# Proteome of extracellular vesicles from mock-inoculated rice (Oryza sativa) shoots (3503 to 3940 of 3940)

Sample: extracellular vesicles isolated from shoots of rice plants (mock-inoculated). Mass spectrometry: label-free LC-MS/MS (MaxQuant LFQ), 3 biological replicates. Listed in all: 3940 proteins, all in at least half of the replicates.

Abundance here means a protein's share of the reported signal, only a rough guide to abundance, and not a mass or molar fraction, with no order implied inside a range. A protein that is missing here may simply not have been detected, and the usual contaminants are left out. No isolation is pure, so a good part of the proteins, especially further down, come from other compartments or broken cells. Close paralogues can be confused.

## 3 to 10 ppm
gene name	name
4CLL1	4-coumarate--CoA ligase-like 1
ABCG39	ABC transporter G family member 39
AGPL1	Glucose-1-phosphate adenylyltransferase large subunit 1, chloroplastic/amyloplastic
APX6	Probable L-ascorbate peroxidase 6, chloroplastic/mitochondrial
ASA1	Anthranilate synthase alpha subunit 1, chloroplastic
BGLU26	Beta-glucosidase 26
BIPP2C2	Probable protein phosphatase 2C 34
BURP16	BURP domain-containing protein 16
CAD2	Cinnamyl alcohol dehydrogenase 2
CARM1	Probable histone-arginine methyltransferase CARM1
CATC	Catalase isozyme C
CML15	Probable calcium-binding protein CML15
CSN6	COP9 signalosome complex subunit 6
EIF6	Eukaryotic translation initiation factor 6
GDCSH	Glycine cleavage system H protein, mitochondrial
GLN	riboflavin kinase
GPA3	Protein GLUTELIN PRECURSOR ACCUMULATION 3
HAK8	Putative potassium transporter 8
HCF101	Fe-S cluster assembly factor HCF101, chloroplastic
HRD3	ERAD-associated E3 ubiquitin-protein ligase component HRD3
KIN14C	Kinesin-like protein KIN-14C
LOC_Os03g03949	Expressed protein
LOC_Os03g05320	(RAP Annotation release2) Galactose-binding like domain containing protein
LOC_Os03g05520	Expressed protein
LOC_Os03g10060	Small ribosomal subunit protein uS10c
LOC_Os03g10940	Casein kinase II subunit alpha
LOC_Os03g12560	Expressed protein
LOC_Os03g14280	Clp amino terminal domain containing protein, expressed
LOC_Os03g15770	Os03g0264300 protein
LOC_Os03g17000	UDP-glucose 4,6-dehydratase
LOC_Os03g17450	Expressed protein
LOC_Os03g20300	Glucose-6-phosphate 1-dehydrogenase
LOC_Os03g20530	Expressed protein
LOC_Os03g40670	glycerophosphodiester phosphodiesterase
LOC_Os03g43020	Prefoldin subunit 4
LOC_Os03g47800	Os03g0681900 protein
LOC_Os03g50390	non-specific serine/threonine protein kinase
LOC_Os03g61630	Os03g0831800 protein
LOC_Os10g08026	Lecithin:cholesterol acyltransferase family protein, expressed
LOC_Os10g19880	Large secreted protein, putative, expressed
LOC_Os10g36400	Expressed protein
LOC_Os10g37340	Cys/Met metabolism PLP-dependent enzyme family protein, expressed
LOC_Os11g01420	Ribosome assembly factor mrt4
LOC_Os11g06440	Expressed protein
LOC_Os11g07910	Transmembrane 9 superfamily member
LOC_Os11g14990	Expressed protein
LOC_Os11g18880	Os11g0293900 protein
LOC_Os11g35400	Long-chain-fatty-acid--CoA ligase
LOC_Os11g43750	Glycoside hydrolase family 28 protein, putative, expressed
LOC_Os11g45990	Os11g0687100 protein
LOC_Os12g04990	Long-chain-fatty-acid--CoA ligase
LOC_Os12g05090	peptidylprolyl isomerase
LOC_Os12g07590	protein-tyrosine-phosphatase
LOC_Os12g31640	Os12g0500700 protein
LOC_Os12g36950	CTP synthase
LOX1.1	Linoleate 9S-lipoxygenase 2
LS	6,7-dimethyl-8-ribityllumazine synthase
MCM3	DNA replication licensing factor MCM3
MPK5	Mitogen-activated protein kinase 5
MTP4	Metal tolerance protein 4
MUB2	Membrane-anchored ubiquitin-fold protein 2
NAC20/NAC26	NAC domain-containing protein 20
NH5.1/NH5.2	BTB/POZ domain and ankyrin repeat-containing protein NH5.1
NIT4	Bifunctional nitrilase/nitrile hydratase NIT4
OPR7	12-oxophytodienoate reductase 7
Os01g0151700	Os01g0151700 protein
Os01g0190000	Os01g0190000 protein
Os01g0210300	Os01g0210300 protein
Os01g0217000	Os01g0217000 protein
Os01g0238500	aminodeoxychorismate lyase
Os01g0250900	Os01g0250900 protein
Os01g0290100	Putative L-cysteine desulfhydrase 1
Os01g0299400	Os01g0299400 protein
Os01g0321300	chloroplast protein-transporting ATPase
Os01g0377700	NPL4-like protein
Os01g0526100	Os01g0526100 protein
Os01g0558850	Os01g0558850 protein
Os01g0579900	Os01g0579900 protein
Os01g0595600	Os01g0595600 protein
Os01g0610400	Os01g0610400 protein
Os01g0633200	Os01g0633200 protein
Os01g0652300	Phospholipase A1-II 4
Os01g0658500	ESCRT-II complex subunit VPS25
Os01g0709500	Os01g0709500 protein
Os01g0717700	Os01g0717700 protein
Os01g0741200	Os01g0741200 protein
Os01g0764400	Chorismate mutase
Os01g0781700	Os01g0781700 protein
Os01g0795400	Os01g0795400 protein
Os01g0855000	Os01g0855000 protein
Os01g0891300	Os01g0891300 protein
Os01g0904200	Os01g0904200 protein
Os01g0926600/Os02g0520750/GUT1	Probable glucuronosyltransferase Os01g0926600
Os01g0959000	Os01g0959000 protein
Os01g0960500	Os01g0960500 protein
Os01g0971400	Os01g0971400 protein
Os02g0102400	Os02g0102400 protein
Os02g0107600	Os02g0107600 protein
Os02g0127700	Ribose-phosphate pyrophosphokinase 1, chloroplastic
Os02g0136933	Os02g0136933 protein
Os02g0137000	Os02g0137000 protein
Os02g0178500	Os02g0178500 protein
Os02g0181800	Os02g0181800 protein
Os02g0202300	Os02g0202300 protein
Os02g0217500	Protein CLP1 homolog
Os02g0219200	Beta-galactosidase 4
Os02g0245000	Os02g0245000 protein
Os02g0247200	T-complex protein 1 subunit gamma
Os02g0326600	Os02g0326600 protein
Os02g0327700	Os02g0327700 protein
Os02g0465400	7-dehydrocholesterol reductase
Os02g0533000	Os02g0533000 protein
Os02g0557600	Os02g0557600 protein
Os02g0606000	Os02g0606000 protein
Os02g0668400	Os02g0668400 protein
Os02g0714500	Os02g0714500 protein
Os02g0725600	tRNA (guanine(9)-N(1))-methyltransferase
Os02g0761400	Os02g0761400 protein
Os03g0165400	Beta-galactosidase 5
Os03g0279400	Arginine biosynthesis bifunctional protein ArgJ, chloroplastic
Os03g0283600	Cardiolipin synthase (CMP-forming)
Os03g0320100	Os03g0320100 protein
Os03g0387000	Os03g0387000 protein
Os03g0704100	Os03g0704100 protein
Os03g0786900	Os03g0786900 protein
Os03g0805600	Os03g0805600 protein
Os03g0853800	Os03g0853800 protein
Os03g0859600	Os03g0859600 protein
Os04g0205200	Os04g0205200 protein
Os04g0223000	Os04g0223000 protein
Os04g0340300	Os04g0340300 protein
Os04g0379900	Stearoyl-[acyl-carrier-protein] 9-desaturase 5, chloroplastic
Os04g0382100	Os04g0382100 protein
Os04g0403500	Os04g0403500 protein
Os04g0444200	Os04g0444200 protein
Os04g0446200	Os04g0446200 protein
Os04g0446500	peptidylprolyl isomerase
Os04g0490100	Protoporphyrinogen oxidase
Os04g0490800	phosphoglycolate phosphatase
Os04g0501700	Gamma-tubulin complex component
Os04g0518100	Phenylalanine ammonia-lyase
Os04g0553500	Pectinesterase
Os04g0589600	Alpha-1,3/1,6-mannosyltransferase ALG2
Os04g0599900	Os04g0599900 protein
Os04g0607000	Os04g0607000 protein
Os04g0626900	Os04g0626900 protein
Os04g0630800	Os04g0630800 protein
Os04g0645100	Os04g0645100 protein
Os04g0649700	non-specific serine/threonine protein kinase
Os04g0689500	Os04g0689500 protein
Os04g0690300	Os04g0690300 protein
Os05g0141700	Os05g0141700 protein
Os05g0147500	Os05g0147500 protein
Os05g0155300	Os05g0155300 protein
Os05g0160100	Os05g0160100 protein
Os05g0272800	Os05g0272800 protein
Os05g0277500	Germin-like protein 5-1
Os05g0383000	Mitochondrial fission 1 protein
Os05g0494900	Os05g0494900 protein
Os05g0526200	Os05g0526200 protein
Os05g0587100	Probable protein phosphatase 2C 52
Os05g0592100	ATP-dependent Clp protease proteolytic subunit
Os06g0138600	Os06g0138600 protein
Os06g0168000	Os06g0168000 protein
Os06g0254300	Os06g0254300 protein
Os06g0326500	Os06g0326500 protein
Os06g0571100	histone deacetylase
Os06g0647400	Os06g0647400 protein
Os06g0653900	Os06g0653900 protein
Os06g0655100	D-3-phosphoglycerate dehydrogenase
Os06g0680700	Os06g0680700 protein
Os07g0162900	Os07g0162900 protein
Os07g0163500	valine--tRNA ligase
Os07g0202900	Small ribosomal subunit protein mS29
Os07g0264100	Os07g0264100 protein
Os07g0295000	Os07g0295000 protein
Os07g0413800	Os07g0413800 protein
Os07g0419200	Os07g0419200 protein
Os07g0447800	phosphoglucomutase (alpha-D-glucose-1,6-bisphosphate-dependent)
Os07g0452500	Os07g0452500 protein
Os07g0476500	Peptidyl-prolyl cis-trans isomerase
Os07g0489300	Glycosyltransferase
Os07g0490300	Os07g0490300 protein
Os07g0496200	Malic enzyme
Os07g0607800	Acidic leucine-rich nuclear phosphoprotein 32-related protein 1
Os07g0608400	PHD finger protein ALFIN-LIKE 9
Os07g0608500	30S ribosomal protein S3, chloroplastic
Os07g0613300	Exportin-T
Os07g0620300	Os07g0620300 protein
Os07g0641200	Os07g0641200 protein
Os07g0641700	Protein groES
Os07g0645100	Os07g0645100 protein
Os08g0135900	Tryptophan synthase
Os08g0190200	Os08g0190200 protein
Os08g0288200	Probable adenylate kinase 5, chloroplastic
Os08g0320100	Os08g0320100 protein
Os08g0323266	Signal recognition particle subunit SRP68
Os08g0480500	Os08g0480500 protein
Os08g0522400	L-ascorbate peroxidase
Os08g0542100	Os08g0542100 protein
Os08g0554000	Os08g0554000 protein
Os08g0558200	Os08g0558200 protein
Os08g0564700	Os08g0564700 protein
Os09g0297000	Ferrochelatase-1, chloroplastic
Os09g0401200	TPR repeat-containing thioredoxin TDX
Os09g0491676	Os09g0491676 protein
Os09g0505800	Uridine kinase
Os09g0532700	Os09g0532700 protein
Os10g0467600	Eukaryotic translation initiation factor isoform 4E-2
Os11g0182200	Os11g0182200 protein
Os11g0479232	Os11g0479232 protein
Os11g0516000/Os01g0928800	Long chain base biosynthesis protein 2a
Os12g0145700	Pyruvate kinase 2, cytosolic
Os12g0163700	Actin
Os12g0264500	3-hydroxyisobutyryl-CoA hydrolase
OS9	Protein OS-9 homolog
OsCyp3	Peptidyl-prolyl cis-trans isomerase
OSJNBa0029H02.25	OSJNBa0029H02.25 protein
OSJNBa0084A10.6	GrpE protein homolog
P0587F01.11	Os05g0289400 protein
PHYB	Phytochrome B
PID2	Protein kinase PINOID 2
prx30	Peroxidase
QSOX1	Sulfhydryl oxidase 1
RAB5A	Ras-related protein Rab5A
RFC5	Replication factor C subunit 5
RGP2	Ras-related protein RGP2
RIBA1	Probable bifunctional riboflavin biosynthesis protein RIBA 1, chloroplastic
SKP20	SKP1-like protein 20
USP	UDP-sugar pyrophosphorylase
XOAT6/XOAT2/XOAT5	Xylan O-acetyltransferase 6

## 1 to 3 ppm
symbol	protein
2ODD11	2-oxoglutarate-dependent dioxygenase 11
2ODD33	Homoarginine-6-hydroxylase 2-ODD-233
AGD2	Probable LL-diaminopimelate aminotransferase, chloroplastic
AGPL3	Glucose-1-phosphate adenylyltransferase large subunit 3, chloroplastic/amyloplastic
APX7	Probable L-ascorbate peroxidase 7, chloroplastic
APX8	Probable L-ascorbate peroxidase 8, chloroplastic
ASA2	Anthranilate synthase alpha subunit 2, chloroplastic
ATG8B/ATG8A/ATG8C	Autophagy-related protein 8B
CESA4	Cellulose synthase A catalytic subunit 4 [UDP-forming]
CHLD	Magnesium-chelatase subunit ChlD, chloroplastic
CHLH	Magnesium-chelatase subunit ChlH, chloroplastic
clpP	ATP-dependent Clp protease proteolytic subunit
CM-LOX2	Probable lipoxygenase 8, chloroplastic
CYP75B4	Flavonoid 3'-monooxygenase CYP75B4
D2HGDH	Probable D-2-hydroxyglutarate dehydrogenase, mitochondrial
ETFB	Electron transfer flavoprotein subunit beta, mitochondrial
GATA	Glutamyl-tRNA(Gln) amidotransferase subunit A, chloroplastic/mitochondrial
GH3.5	Jasmonoyl--L-amino acid synthetase GH3.5
GL1-6	Very-long-chain aldehyde decarbonylase GL1-6
GRXS10	Monothiol glutaredoxin-S10
ITPK5	Inositol-tetrakisphosphate 1-kinase 5
KINUB	Kinesin-like protein KIN-UB
LOC_Os03g02260	70 kDa heat shock protein
LOC_Os03g07580	Nucleoporin family protein, putative, expressed
LOC_Os03g11530	Purple acid phosphatase
LOC_Os03g14990	Chorismate synthase
LOC_Os03g21490	ATP-dependent transporter ycf16, putative, expressed
LOC_Os03g22690	Nuclear pore protein
LOC_Os03g25970	KH domain-containing protein, putative, expressed
LOC_Os03g41510	Os03g0611200 protein
LOC_Os03g48090	Os03g0685600 protein
LOC_Os03g49230	N-acetyltransferase 5, putative, expressed
LOC_Os03g55730	BOS complex subunit TMEM147
LOC_Os03g57130	Cell differentiation protein rcd1, putative, expressed
LOC_Os03g61040	Expressed protein
LOC_Os03g63380	Expressed protein
LOC_Os03g63950	Os03g0856500 protein
LOC_Os10g06130	Os10g0151800 protein
LOC_Os10g06720	Aldose 1-epimerase
LOC_Os10g27230	poly(A)-specific ribonuclease
LOC_Os10g36760	Os10g0511400 protein
LOC_Os10g41710	Chloroplast chaperonin 10, putative, expressed
LOC_Os10g42090	Nuclear protein E3-3, isoform a, putative, expressed
LOC_Os10g42320	60S ribosomal export protein NMD3
LOC_Os10g42830	Os10g0579200 protein
LOC_Os12g02820	Ethanolamine-phosphate cytidylyltransferase
LOC_Os12g13460	Os12g0236900 protein
LOC_Os12g32986	Hsp90 protein, expressed
LOC_Os12g38490	GRAS family transcription factor containing protein, expressed
LSM1	U6 snRNA-associated Sm-like protein LSm1
LTD	Protein LHCP TRANSLOCATION DEFECT
MCM2	DNA replication licensing factor MCM2
MSI1	Histone-binding protein MSI1
MURE	UDP-N-acetylmuramoyl-L-alanyl-D-glutamate--2,6-diaminopimelate ligase MurE homolog, chloroplastic
NMCP1B	Nuclear matrix constituent protein 1b
Os01g0110400	Os01g0110400 protein
Os01g0118000	Fructose-bisphosphate aldolase
Os01g0148700	Os01g0148700 protein
Os01g0188100	Os01g0188100 protein
Os01g0207600	Os01g0207600 protein
Os01g0214200	Os01g0214200 protein
Os01g0217800	Os01g0217800 protein
Os01g0239100	Heat shock protein
Os01g0266500	Os01g0266500 protein
Os01g0276500	Os01g0276500 protein
Os01g0574600	Os01g0574600 protein
Os01g0626100	Os01g0626100 protein
Os01g0688200	Os01g0688200 protein
Os01g0693800	threonine synthase
Os01g0710000	Os01g0710000 protein
Os01g0712700	cytidine deaminase
Os01g0777000	Conserved oligomeric Golgi complex subunit 1
Os01g0851000	Os01g0851000 protein
Os01g0885000	Os01g0885000 protein
Os01g0913100	Os01g0913100 protein
Os01g0926700/Os04g0398600	Probable glucuronosyltransferase Os01g0926700
Os01g0963400	Thioredoxin Y, chloroplastic
Os02g0195500	Os02g0195500 protein
Os02g0203300	Glycosyltransferase
Os02g0224400	Xaa-Pro dipeptidase
Os02g0469200	Os02g0469200 protein
Os02g0524600	Os02g0524600 protein
Os02g0565100	Nucleoside diphosphate kinase
Os02g0608600	Os02g0608600 protein
Os02g0612000	GrpE protein homolog
Os02g0613600	Os02g0613600 protein
Os02g0733800	Os02g0733800 protein
Os02g0748100	Os02g0748100 protein
Os02g0777800	non-specific serine/threonine protein kinase
Os02g0781400	20 kDa chaperonin, chloroplastic
Os02g0804400	Os02g0804400 protein
Os02g0834700	Os02g0834700 protein
Os03g0145800	Os03g0145800 protein
Os03g0213400	Os03g0213400 protein
Os03g0232800	Lecithin-cholesterol acyltransferase-like 1
Os03g0301200	Os03g0301200 protein
Os03g0766900	Proteasome assembly chaperone 2
Os03g0777600	Os03g0777600 protein
Os03g0786800	Os03g0786800 protein
Os03g0827700	DEAD-box ATP-dependent RNA helicase 3, chloroplastic
Os04g0102600	Os04g0102600 protein
Os04g0121100	Os04g0121100 protein
Os04g0165700	Cysteine synthase
Os04g0218400	Methyltransferase
Os04g0272700	Glycosyltransferase
Os04g0412200	Ferredoxin
Os04g0415200	HVA22-like protein
Os04g0445200	Os04g0445200 protein
Os04g0497600	Os04g0497600 protein
Os04g0517300	Os04g0517300 protein
Os04g0532400	Os04g0532400 protein
Os04g0540600	Aldehyde dehydrogenase
Os04g0544400	Os04g0544400 protein
Os04g0555500	Os04g0555500 protein
Os04g0558400	acyl-CoA hydrolase
Os04g0603000	glucose-6-phosphate 1-epimerase
Os04g0620700	Nucleolin 2
Os04g0635700	Os04g0635700 protein
Os04g0636600	Os04g0636600 protein
Os04g0683900	AT-hook motif nuclear-localized protein
Os05g0129100	acetylornithine transaminase
Os05g0156700	Os05g0156700 protein
Os05g0178000	Os05g0178000 protein
Os05g0244500	Os05g0244500 protein
Os05g0323800	Os05g0323800 protein
Os05g0390100	Os05g0390100 protein
Os05g0400800	Os05g0400800 protein
Os05g0503300	assimilatory sulfite reductase (ferredoxin)
Os05g0557400	Os05g0557400 protein
Os05g0563050	Os05g0563050 protein
Os05g0597100	Os05g0597100 protein
Os06g0118700	Os06g0118700 protein
Os06g0128500	Large ribosomal subunit protein uL29m
Os06g0141166	NAD(+) diphosphatase
Os06g0256500	Glucose-6-phosphate isomerase, cytosolic B
Os06g0260000	Os06g0260000 protein
Os06g0300600	Large ribosomal subunit protein mL46
Os06g0593800	Glycosyltransferase
Os06g0664200	fructose-bisphosphatase
Os06g0665100	Os06g0665100 protein
Os07g0147900	Ferredoxin--NADP reductase, embryo isozyme, chloroplastic
Os07g0191700	Os07g0191700 protein
Os07g0249200	Os07g0249200 protein
Os07g0252000	Probable cytosolic iron-sulfur protein assembly protein CIAO1 homolog
Os07g0415200	Large ribosomal subunit protein uL23m
Os07g0490800	Os07g0490800 protein
Os07g0561500	Os07g0561500 protein
Os07g0570500	Os07g0570500 protein
Os07g0571600	Chalcone--flavanone isomerase
Os07g0586000	Os07g0586000 protein
Os07g0599000	Os07g0599000 protein
Os07g0639900	Thymidylate kinase
Os07g0656800	Os07g0656800 protein
Os07g0694600	Arogenate dehydratase
Os08g0320400	indole-3-glycerol-phosphate synthase
Os08g0390200	Os08g0390200 protein
Os08g0439150	Defective in cullin neddylation protein
Os08g0472600	Fucosyltransferase
Os08g0480100	Os08g0480100 protein
Os08g0517300	Os08g0517300 protein
Os08g0542900	Os08g0542900 protein
Os08g0547100	Probable 6-phosphogluconolactonase 3, chloroplastic
Os08g0559600	dihydroxy-acid dehydratase
Os09g0345300	non-specific serine/threonine protein kinase
Os09g0407700	Os09g0407700 protein
Os09g0438700	20 kDa chaperonin, chloroplastic
Os09g0442300	Oryzain gamma chain
Os09g0453800	Os09g0453800 protein
Os09g0505700	Ribulose-phosphate 3-epimerase, cytoplasmic isoform
Os10g0415800	Acylamino-acid-releasing enzyme 2
Os11g0137300	Os11g0137300 protein
Os11g0169800	Os11g0169800 protein
Os11g0433500	Protein transport protein SEC23
Os11g0572700	prolycopene isomerase
Os12g0636200	Os12g0636200 protein
PMM	Phosphomannomutase
prx86	Peroxidase
PURA2	Adenylosuccinate synthetase 2, chloroplastic
PYRC	Dihydroorotase, mitochondrial
RAF1	Rubisco accumulation factor 1, chloroplastic
RBP-L	RNA-binding protein L
RBP-P	RNA-binding protein P
RFC1	Replication factor C subunit 1
rpoA	DNA-directed RNA polymerase subunit alpha
Sci2	Os01g0615100 protein
THI1	Thiamine thiazole synthase, chloroplastic
TRX-X	Thioredoxin X, chloroplastic
URH1	Probable uridine nucleosidase 1

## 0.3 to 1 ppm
gene	description
DXR	1-deoxy-D-xylulose 5-phosphate reductoisomerase, chloroplastic
LOC_Os03g26630	Os03g0383800 protein
LOC_Os03g55350	Cucumisin-like serine protease, putative, expressed
LOC_Os11g42040	NB-ARC domain containing protein, expressed
MDAR5	Monodehydroascorbate reductase 5, chlorplastic
Os01g0284700	Peptidyl-prolyl cis-trans isomerase
Os02g0504100	Os02g0504100 protein
Os02g0745600	Os02g0745600 protein
Os04g0303900	Os04g0303900 protein
Os04g0438500	Os04g0438500 protein
Os04g0465600	Os04g0465600 protein
Os04g0530700	Os04g0530700 protein
Os05g0230900	Lactoylglutathione lyase
Os06g0308000	peptidylprolyl isomerase
Os08g0430700	Os08g0430700 protein
PYRB	Aspartate carbamoyltransferase, chloroplastic
SERR	Serine racemase

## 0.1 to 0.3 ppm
symbol	protein name
Os02g0687900	Os02g0687900 protein
Os09g0571400	Peptidyl-prolyl cis-trans isomerase